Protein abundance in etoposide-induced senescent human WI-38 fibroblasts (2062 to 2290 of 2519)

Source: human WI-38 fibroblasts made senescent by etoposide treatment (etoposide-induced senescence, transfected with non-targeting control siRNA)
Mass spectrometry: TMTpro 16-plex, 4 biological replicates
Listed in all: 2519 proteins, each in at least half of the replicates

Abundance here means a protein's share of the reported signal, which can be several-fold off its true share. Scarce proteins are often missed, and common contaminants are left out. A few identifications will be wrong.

PPP6R3, Serine/threonine-protein phosphatase 6 regulatory subunit 3; 21 ppm
RAB34, Ras-related protein Rab-34; 21 ppm
STX4, Syntaxin-4; 21 ppm
NDUFB11, NADH dehydrogenase [ubiquinone] 1 beta subcomplex subunit 11, mitochondrial; 21 ppm
ARFIP1, Arfaptin-1; 21 ppm
GOLIM4, Golgi integral membrane protein 4; 21 ppm
GBF1, Golgi-specific brefeldin A-resistance guanine nucleotide exchange factor 1; 21 ppm
OSTF1, Osteoclast-stimulating factor 1; 21 ppm
BASP1, Brain acid soluble protein 1; 21 ppm
XRN2, 5'-3' exoribonuclease 2; 21 ppm
NAXD, ATP-dependent (S)-NAD(P)H-hydrate dehydratase; 21 ppm
ECI1, Enoyl-CoA delta isomerase 1, mitochondrial; 21 ppm
ETFDH, Electron transfer flavoprotein-ubiquinone oxidoreductase, mitochondrial; 21 ppm
PBDC1, Protein PBDC1; 21 ppm
SHC1, SHC-transforming protein 1; 21 ppm
PRG4, Proteoglycan 4; 21 ppm
RRP9, U3 small nucleolar RNA-interacting protein 2; 21 ppm
SCCPDH, Saccharopine dehydrogenase-like oxidoreductase; 21 ppm
ENOPH1, Enolase-phosphatase E1; 21 ppm
PPM1G, Protein phosphatase 1G; 21 ppm
B4GALT1, Beta-1,4-galactosyltransferase 1; 21 ppm
GNAO1, Guanine nucleotide-binding protein G(o) subunit alpha; 21 ppm
UBE2L6, Ubiquitin/ISG15-conjugating enzyme E2 L6; 21 ppm
USP10, Ubiquitin carboxyl-terminal hydrolase 10; 20 ppm
IFI35, Interferon-induced 35 kDa protein; 20 ppm
CEMIP2, Cell surface hyaluronidase CEMIP2; 20 ppm
SRGAP2C, SLIT-ROBO Rho GTPase-activating protein 2C; 20 ppm
RRM2B, Ribonucleoside-diphosphate reductase subunit M2 B; 20 ppm
DHRS1, Dehydrogenase/reductase SDR family member 1; 20 ppm
DDRGK1, DDRGK domain-containing protein 1; 20 ppm
MICALL2, MICAL-like protein 2; 20 ppm
NUP107, Nuclear pore complex protein Nup107; 20 ppm
MYO9B, Unconventional myosin-IXb; 20 ppm
LPCAT1, Lysophosphatidylcholine acyltransferase 1; 20 ppm
GMPR2, GMP reductase 2; 20 ppm
ASAP1, Arf-GAP with SH3 domain, ANK repeat and PH domain-containing protein 1; 20 ppm
ATP13A3, Polyamine-transporting ATPase 13A3; 20 ppm
PDGFRB, Platelet-derived growth factor receptor beta; 20 ppm
PTP4A2, Protein tyrosine phosphatase type IVA 2; 20 ppm
NCBP1, Nuclear cap-binding protein subunit 1; 20 ppm
BLOC1S1, Biogenesis of lysosome-related organelles complex 1 subunit 1; 20 ppm
DKK3, Dickkopf-related protein 3; 20 ppm
NEMF, Ribosome quality control complex subunit NEMF; 20 ppm
COPS3, COP9 signalosome complex subunit 3; 19 ppm
MAPK14, Mitogen-activated protein kinase 14; 19 ppm
DVL3, Segment polarity protein dishevelled homolog DVL-3; 19 ppm
DNAJC7, DnaJ homolog subfamily C member 7; 19 ppm
NXF1, Nuclear RNA export factor 1; 19 ppm
H2AC21, Histone H2A type 2-B; 19 ppm
HPCAL1, Hippocalcin-like protein 1; 19 ppm
S100A16, Protein S100-A16; 19 ppm
WDR18, WD repeat-containing protein 18; 19 ppm
SMARCA5, SWI/SNF-related matrix-associated actin-dependent regulator of chromatin subfamily A member 5; 19 ppm
HPRT1, Hypoxanthine-guanine phosphoribosyltransferase; 19 ppm
THUMPD1, THUMP domain-containing protein 1; 19 ppm
BABAM1, BRISC and BRCA1-A complex member 1; 19 ppm
DFFA, DNA fragmentation factor subunit alpha; 19 ppm
SORBS3, Vinexin; 19 ppm
CLMP, CXADR-like membrane protein; 19 ppm
ITPA, Inosine triphosphate pyrophosphatase; 19 ppm
PRSS23, Serine protease 23; 19 ppm
DEK, Protein DEK; 19 ppm
ACAD9, Complex I assembly factor ACAD9, mitochondrial; 19 ppm
ZPR1, Zinc finger protein ZPR1; 19 ppm
TMX4, Thioredoxin-related transmembrane protein 4; 19 ppm
GMPR, GMP reductase 1; 19 ppm
MAPRE3, Microtubule-associated protein RP/EB family member 3; 19 ppm
HSP90AB2P, Putative heat shock protein HSP 90-beta 2; 19 ppm
HEBP2, Heme-binding protein 2; 19 ppm
EEF1E1, Eukaryotic translation elongation factor 1 epsilon-1; 19 ppm
CBFB, Core-binding factor subunit beta; 19 ppm
ERGIC2, Endoplasmic reticulum-Golgi intermediate compartment protein 2; 19 ppm
CUL1, Cullin-1; 19 ppm
PAM, Peptidyl-glycine alpha-amidating monooxygenase; 19 ppm
PARVB, Beta-parvin; 19 ppm
NTPCR, Cancer-related nucleoside-triphosphatase; 19 ppm
ANKRD17, Ankyrin repeat domain-containing protein 17; 19 ppm
SLC30A7, Zinc transporter 7; 19 ppm
CDK5RAP3, CDK5 regulatory subunit-associated protein 3; 18 ppm
RABGGTA, Geranylgeranyl transferase type-2 subunit alpha; 18 ppm
PIP4K2B, Phosphatidylinositol 5-phosphate 4-kinase type-2 beta; 18 ppm
NME3, Nucleoside diphosphate kinase 3; 18 ppm
ILVBL, 2-hydroxyacyl-CoA lyase 2; 18 ppm
SEH1L, Nucleoporin SEH1; 18 ppm
GSK3B, Glycogen synthase kinase-3 beta; 18 ppm
LRRC57, Leucine-rich repeat-containing protein 57; 18 ppm
ILKAP, Integrin-linked kinase-associated serine/threonine phosphatase 2C; 18 ppm
CRKL, Crk-like protein; 18 ppm
CCDC80, Coiled-coil domain-containing protein 80; 18 ppm
DNAJB4, DnaJ homolog subfamily B member 4; 18 ppm
MOB4, MOB-like protein phocein; 18 ppm
USP47, Ubiquitin carboxyl-terminal hydrolase 47; 18 ppm
RHOT2, Mitochondrial Rho GTPase 2; 18 ppm
IDI1, Isopentenyl-diphosphate Delta-isomerase 1; 17 ppm
SLC7A11, Cystine/glutamate transporter; 17 ppm
AIDA, Axin interactor, dorsalization-associated protein; 17 ppm
VPS45, Vacuolar protein sorting-associated protein 45; 17 ppm
ECHDC1, Ethylmalonyl-CoA decarboxylase; 17 ppm
SLC12A9, Solute carrier family 12 member 9; 17 ppm
LMAN2L, VIP36-like protein; 17 ppm
ATP5PD, ATP synthase peripheral stalk subunit d, mitochondrial; 17 ppm
PLS1, Plastin-1; 17 ppm
RRP1, Ribosomal RNA processing protein 1 homolog A; 17 ppm
CHMP6, Charged multivesicular body protein 6; 17 ppm
TMEM245, Transmembrane protein 245; 17 ppm
YARS2, Tyrosine--tRNA ligase, mitochondrial; 17 ppm
VCPIP1, Deubiquitinating protein VCPIP1; 17 ppm
DENND10, DENN domain-containing protein 10; 17 ppm
ABCF3, ATP-binding cassette sub-family F member 3; 17 ppm
ARIH1, E3 ubiquitin-protein ligase ARIH1; 17 ppm
FHOD1, FH1/FH2 domain-containing protein 1; 17 ppm
ALDH4A1, Delta-1-pyrroline-5-carboxylate dehydrogenase, mitochondrial; 17 ppm
DCTN4, Dynactin subunit 4; 17 ppm
AFG3L2, Mitochondrial inner membrane m-AAA protease component AFG3L2; 16 ppm
DLG1, Disks large homolog 1; 16 ppm
PLAT, Tissue-type plasminogen activator; 16 ppm
AGPS, Alkyldihydroxyacetonephosphate synthase, peroxisomal; 16 ppm
GSDMD, Gasdermin-D; 16 ppm
IMPA1, Inositol monophosphatase 1; 16 ppm
MX2, Interferon-induced GTP-binding protein Mx2; 16 ppm
LSS, Lanosterol synthase; 16 ppm
PNPO, Pyridoxine-5'-phosphate oxidase; 16 ppm
H1-10, Histone H1.10; 16 ppm
GSDMA, Gasdermin-A; 16 ppm
NFS1, Cysteine desulfurase; 16 ppm
TOMM22, Mitochondrial import receptor subunit TOM22 homolog; 16 ppm
PMM1, Phosphomannomutase 1; 16 ppm
PIP4K2C, Phosphatidylinositol 5-phosphate 4-kinase type-2 gamma; 16 ppm
RAB43, Ras-related protein Rab-43; 16 ppm
CPT2, Carnitine O-palmitoyltransferase 2, mitochondrial; 16 ppm
SH2D4A, SH2 domain-containing protein 4A; 16 ppm
CISD1, CDGSH iron-sulfur domain-containing protein 1; 16 ppm
M6PR, Cation-dependent mannose-6-phosphate receptor; 16 ppm
LARP4B, La-related protein 4B; 16 ppm
RCC2, Protein RCC2; 16 ppm
SEC24A, Protein transport protein Sec24A; 16 ppm
ARFGAP2, ADP-ribosylation factor GTPase-activating protein 2; 15 ppm
EHD3, EH domain-containing protein 3; 15 ppm
PSMD9, 26S proteasome non-ATPase regulatory subunit 9; 15 ppm
COMMD9, COMM domain-containing protein 9; 15 ppm
USP4, Ubiquitin carboxyl-terminal hydrolase 4; 15 ppm
TTLL12, Tubulin--tyrosine ligase-like protein 12; 15 ppm
TMUB1, Transmembrane and ubiquitin-like domain-containing protein 1; 15 ppm
MINPP1, Multiple inositol polyphosphate phosphatase 1; 15 ppm
VPS26B, Vacuolar protein sorting-associated protein 26B; 15 ppm
LMOD1, Leiomodin-1; 15 ppm
ALG2, Alpha-1,3/1,6-mannosyltransferase ALG2; 15 ppm
ZC3H15, Zinc finger CCCH domain-containing protein 15; 15 ppm
VPS39, Vam6/Vps39-like protein; 15 ppm
MYH14, Myosin-14; 15 ppm
GALNS, N-acetylgalactosamine-6-sulfatase; 15 ppm
MSRA, Mitochondrial peptide methionine sulfoxide reductase; 15 ppm
CD46, Membrane cofactor protein; 15 ppm
TXNRD2, Thioredoxin reductase 2, mitochondrial; 15 ppm
ZG16B, Pancreatic adenocarcinoma up-regulated factor; 15 ppm
ASL, Argininosuccinate lyase; 15 ppm
IGFALS, Insulin-like growth factor-binding protein complex acid labile subunit; 15 ppm
ZW10, Centromere/kinetochore protein zw10 homolog; 15 ppm
SNCA, Alpha-synuclein; 15 ppm
LAMTOR5, Ragulator complex protein LAMTOR5; 14 ppm
MRPL39, Large ribosomal subunit protein mL39; 14 ppm
MYG1, MYG1 exonuclease; 14 ppm
COL5A2, Collagen alpha-2(V) chain; 14 ppm
APPL2, DCC-interacting protein 13-beta; 14 ppm
TRPM4, Transient receptor potential cation channel subfamily M member 4; 14 ppm
DNMBP, Dynamin-binding protein; 14 ppm
HDHD2, Haloacid dehalogenase-like hydrolase domain-containing protein 2; 14 ppm
SEC23B, Protein transport protein Sec23B; 14 ppm
PPP1R12C, Protein phosphatase 1 regulatory subunit 12C; 14 ppm
NDUFV2, NADH dehydrogenase [ubiquinone] flavoprotein 2, mitochondrial; 14 ppm
BUB3, Mitotic checkpoint protein BUB3; 14 ppm
APOOL, MICOS complex subunit MIC27; 14 ppm
NUP155, Nuclear pore complex protein Nup155; 14 ppm
NOC2L, Nucleolar complex protein 2 homolog; 14 ppm
TRNT1, CCA tRNA nucleotidyltransferase 1, mitochondrial; 14 ppm
PARP1, Poly [ADP-ribose] polymerase 1; 14 ppm
PLEKHO2, Pleckstrin homology domain-containing family O member 2; 14 ppm
HK2, Hexokinase-2; 14 ppm
LRPAP1, Alpha-2-macroglobulin receptor-associated protein; 14 ppm
EPN2, Epsin-2; 14 ppm
YTHDF3, YTH domain-containing family protein 3; 13 ppm
SPART, Spartin; 13 ppm
PABPN1, Polyadenylate-binding protein 2; 13 ppm
RELCH, RAB11-binding protein RELCH; 13 ppm
TST, Thiosulfate sulfurtransferase; 13 ppm
GSDME, Gasdermin-E; 13 ppm
MFN2, Mitofusin-2; 13 ppm
ARSB, Arylsulfatase B; 13 ppm
ATP2C1, Calcium-transporting ATPase type 2C member 1; 13 ppm
GALE, UDP-glucose 4-epimerase; 13 ppm
LRRC8A, Volume-regulated anion channel subunit LRRC8A; 13 ppm
AP1S1, AP-1 complex subunit sigma-1A; 13 ppm
COG2, Conserved oligomeric Golgi complex subunit 2; 13 ppm
POLR2H, DNA-directed RNA polymerases I, II, and III subunit RPABC3; 13 ppm
CNBP, CCHC-type zinc finger nucleic acid binding protein; 13 ppm
FRMD6, FERM domain-containing protein 6; 13 ppm
ASCC2, Activating signal cointegrator 1 complex subunit 2; 13 ppm
RAPH1, Ras-associated and pleckstrin homology domains-containing protein 1; 13 ppm
DNAJA3, DnaJ homolog subfamily A member 3, mitochondrial; 13 ppm
NIBAN1, Protein Niban 1; 13 ppm
STBD1, Starch-binding domain-containing protein 1; 13 ppm
BPNT2, Golgi-resident adenosine 3',5'-bisphosphate 3'-phosphatase; 13 ppm
PRPS2, Ribose-phosphate pyrophosphokinase 2; 12 ppm
SRSF10, Serine/arginine-rich splicing factor 10; 12 ppm
GGA1, ADP-ribosylation factor-binding protein GGA1; 12 ppm
SRPK2, SRSF protein kinase 2; 12 ppm
RRAD, GTP-binding protein RAD; 12 ppm
ALG5, Dolichyl-phosphate beta-glucosyltransferase; 12 ppm
APAF1, Apoptotic protease-activating factor 1; 12 ppm
PNPT1, Polyribonucleotide nucleotidyltransferase 1, mitochondrial; 12 ppm
EIF2AK4, eIF-2-alpha kinase GCN2; 12 ppm
MICAL2, [F-actin]-monooxygenase MICAL2; 12 ppm
PYCARD, Apoptosis-associated speck-like protein containing a CARD; 12 ppm
SCRIB, Protein scribble homolog; 12 ppm
UBXN4, UBX domain-containing protein 4; 12 ppm
HMBS, Porphobilinogen deaminase; 12 ppm
TACC1, Transforming acidic coiled-coil-containing protein 1; 12 ppm
SRSF11, Serine/arginine-rich splicing factor 11; 12 ppm
MRTO4, mRNA turnover protein 4 homolog; 12 ppm
MRE11, Double-strand break repair protein MRE11; 12 ppm
MMUT, Methylmalonyl-CoA mutase, mitochondrial; 12 ppm
RBM17, Splicing factor 45; 12 ppm
ARFGEF1, Brefeldin A-inhibited guanine nucleotide-exchange protein 1; 12 ppm
SAMD9L, Sterile alpha motif domain-containing protein 9-like; 11 ppm
BAG6, Large proline-rich protein BAG6; 11 ppm
DYNLT1, Dynein light chain Tctex-type 1; 11 ppm
COMMD4, COMM domain-containing protein 4; 11 ppm
PIPSL, Putative PIP5K1A and PSMD4-like protein; 11 ppm
SLC27A4, Long-chain fatty acid transport protein 4; 11 ppm